## cwf21 Pre-mRNA-splicing factor cwf21, Schizosaccharomyces pombe

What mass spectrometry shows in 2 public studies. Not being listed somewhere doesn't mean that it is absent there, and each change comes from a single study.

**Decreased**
- phosphate-free medium for 8 h vs before starvation, in Schizosaccharomyces pombe whole-cell lysates: 1.5-fold
- phosphate-free medium for 12 h vs before starvation, in Schizosaccharomyces pombe whole-cell lysates: 1.8-fold
- phosphate-free medium for 24 h vs before starvation, in Schizosaccharomyces pombe whole-cell lysates: 1.9-fold
- phosphate starvation for 12 h vs phosphate-replete medium, in culture medium of Schizosaccharomyces pombe cells grown in defined synthetic medium for 12 h: 1.9-fold (n=3)